**Proteins in human blood plasma from non-pregnant women, healthy pregnancies, gestational hypertension and preeclampsia**

Blood plasma was collected from non-pregnant women, women with healthy pregnancies, and women with gestational hypertension or preeclampsia, and its proteins were measured by TMT-labelled shotgun proteomics. All groups are pooled here to show what the plasma contains overall. Preeclampsia is a pregnancy disorder of new-onset hypertension with organ involvement and a tendency to thrombosis. Gestational hypertension is raised blood pressure in pregnancy without those features.

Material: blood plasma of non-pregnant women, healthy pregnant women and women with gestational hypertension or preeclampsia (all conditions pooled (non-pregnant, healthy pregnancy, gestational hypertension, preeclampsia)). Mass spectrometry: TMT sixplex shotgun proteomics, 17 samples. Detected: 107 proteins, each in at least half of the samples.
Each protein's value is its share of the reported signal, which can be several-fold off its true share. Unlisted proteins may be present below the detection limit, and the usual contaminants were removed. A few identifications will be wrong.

Symbol,Name,Amount (%),Found in
ALB,Albumin,37,17/17
TF,Serotransferrin,5.8,17/17
FGA,Fibrinogen alpha chain,4.7,17/17
SERPINA1,Alpha-1-antitrypsin,4.7,17/17
C3,Complement C3,4.6,17/17
APOA1,Apolipoprotein A-I,2.8,17/17
IGHG1,Immunoglobulin heavy constant gamma 1,2.8,17/17
A2M,Alpha-2-macroglobulin,2.7,17/17
FGG,Fibrinogen gamma chain,2.5,17/17
APOB,Apolipoprotein B-100,2.3,17/17
FGB,Fibrinogen beta chain,2.1,17/17
HP,Haptoglobin,1.8,17/17
CP,Ceruloplasmin,1.2,17/17
IGHM,Immunoglobulin heavy constant mu,1.1,17/17
GC,Vitamin D-binding protein,1.1,17/17
IGHA1,Immunoglobulin heavy constant alpha 1,1.1,17/17
CFH,Complement factor H,0.9,17/17
IGLL5/IGLC1,Immunoglobulin lambda-like polypeptide 5,0.89,17/17
HPX,Hemopexin,0.88,17/17
ITIH4,Inter-alpha-trypsin inhibitor heavy chain H4,0.83,17/17
IGLC3/IGLC2/IGLC6,Immunoglobulin lambda constant 3,0.81,17/17
AHSG,Alpha-2-HS-glycoprotein,0.79,17/17
CFB,Complement factor B,0.76,17/17
KNG1,Kininogen-1,0.74,17/17
FN1,Fibronectin,0.69,17/17
C4BPA,C4b-binding protein alpha chain,0.64,17/17
IGKC,Immunoglobulin kappa constant,0.63,17/17
C4B,Complement C4-B,0.62,17/17
APOA2,Apolipoprotein A-II,0.59,17/17
IGKV3-20,Immunoglobulin kappa variable 3-20,0.56,17/17
SERPINA3,Alpha-1-antichymotrypsin,0.53,17/17
ITIH2,Inter-alpha-trypsin inhibitor heavy chain H2,0.52,17/17
VTN,Vitronectin,0.44,17/17
IGHG2,Immunoglobulin heavy constant gamma 2,0.43,17/17
A1BG,Alpha-1B-glycoprotein,0.43,17/17
ITIH1,Inter-alpha-trypsin inhibitor heavy chain H1,0.42,17/17
SERPINC1,Antithrombin-III,0.4,17/17
HRG,Histidine-rich glycoprotein,0.39,17/17
PZP,Pregnancy zone protein,0.38,17/17
APOA4,Apolipoprotein A-IV,0.38,17/17
PLG,Plasminogen,0.38,17/17
SERPIND1,Heparin cofactor 2,0.36,17/17
APOH,Beta-2-glycoprotein 1,0.33,17/17
AGT,Angiotensinogen,0.33,17/17
ORM1,Alpha-1-acid glycoprotein 1,0.33,17/17
APOC3,Apolipoprotein C-III,0.32,17/17
IGHG3,Immunoglobulin heavy constant gamma 3,0.32,17/17
F2,Prothrombin,0.29,17/17
CLU,Clusterin,0.27,17/17
AFM,Afamin,0.23,17/17
IGHG4,Immunoglobulin heavy constant gamma 4,0.21,17/17
C9,Complement component C9,0.21,17/17
HBB,Hemoglobin subunit beta,0.19,17/17
AMBP,Protein AMBP,0.17,17/17
GSN,Gelsolin,0.17,17/17
AZGP1,Zinc-alpha-2-glycoprotein,0.17,17/17
SERPING1,Plasma protease C1 inhibitor,0.17,17/17
CD5L,CD5 antigen-like,0.15,17/17
APOL1,Apolipoprotein L1,0.15,17/17
C6,Complement component C6,0.15,17/17
APCS,Serum amyloid P-component,0.14,17/17
C5,Complement C5,0.13,17/17
ITIH3,Inter-alpha-trypsin inhibitor heavy chain H3,0.12,17/17
JCHAIN,Immunoglobulin J chain,0.12,17/17
TTR,Transthyretin,0.11,17/17
ACTB/ACTG1/ACTA1/…,"Actin, cytoplasmic 1",0.11,17/17
IGHV3-7,Immunoglobulin heavy variable 3-7,0.11,17/17
SERPINF2,Alpha-2-antiplasmin,0.11,17/17
SERPINA6,Corticosteroid-binding globulin,0.11,11/17
APOE,Apolipoprotein E,0.1,17/17
C4BPB,C4b-binding protein beta chain,0.097,17/17
SAA4,Serum amyloid A-4 protein,0.073,17/17
CFI,Complement factor I,0.072,17/17
LRG1,Leucine-rich alpha-2-glycoprotein,0.067,17/17
IGHV3-64D,Immunoglobulin heavy variable 3-64D,0.062,17/17
APOC1,Apolipoprotein C-I,0.06,17/17
IGKV1-5,Immunoglobulin kappa variable 1-5,0.054,17/17
IGHV5-51,Immunoglobulin heavy variable 5-51,0.053,17/17
IGKV2-29/IGKV2D-29/IGKV2D-26/…,Immunoglobulin kappa variable 2-29,0.052,17/17
PSG9/PSG6/PSG8,Pregnancy-specific beta-1-glycoprotein 9,0.051,17/17
PON1,Serum paraoxonase/arylesterase 1,0.051,17/17
IGHA2,Immunoglobulin heavy constant alpha 2,0.049,17/17
IGHV1-18/IGHV1-2,Immunoglobulin heavy variable 1-18,0.042,9/17
C7,Complement component C7,0.041,17/17
IGKV3D-11/IGKV3-11,Immunoglobulin kappa variable 3D-11,0.04,17/17
HPR,Haptoglobin-related protein,0.038,17/17
FBLN1,Fibulin-1,0.038,17/17
SERPINF1,Pigment epithelium-derived factor,0.032,17/17
CFHR1,Complement factor H-related protein 1,0.031,17/17
PAPPA,Pappalysin-1,0.031,17/17
HBA1,Hemoglobin subunit alpha,0.031,17/17
KLKB1,Plasma kallikrein,0.028,17/17
APOC2,Apolipoprotein C-II,0.027,11/17
NBPF26,Neuroblastoma breakpoint family member 3,0.027,11/17
C8A,Complement component C8 alpha chain,0.025,11/17
RBP4,Retinol-binding protein 4,0.024,16/17
F12,Coagulation factor XII,0.02,14/17
EXOC1,Exocyst complex component 1,0.015,12/17
SHBG,Sex hormone-binding globulin,0.014,10/17
SERPINA7,Thyroxine-binding globulin,0.014,11/17
IGHD,Immunoglobulin heavy constant delta,0.013,11/17
HNRNPR,Heterogeneous nuclear ribonucleoprotein R,0.013,16/17
SYTL2,Synaptotagmin-like protein 2,0.012,12/17
IGKV4-1,Immunoglobulin kappa variable 4-1,0.011,12/17
PGLYRP2,N-acetylmuramoyl-L-alanine amidase,0.0055,12/17
C8G,Complement component C8 gamma chain,0.0053,10/17
CNDP1,Beta-Ala-His dipeptidase,0.0051,12/17

Albumin leads the list, followed by transferrin, fibrinogen alpha chain, alpha-1-antitrypsin and complement C3, the usual make-up of plasma that has not been depleted of abundant proteins. Fibrinogen, including its beta and gamma chains, confirms that this is plasma rather than serum. Pregnancy zone protein, which rises in pregnancy, is detected, and the list includes the coagulation-related inter-alpha-trypsin inhibitor heavy chains and fibronectin.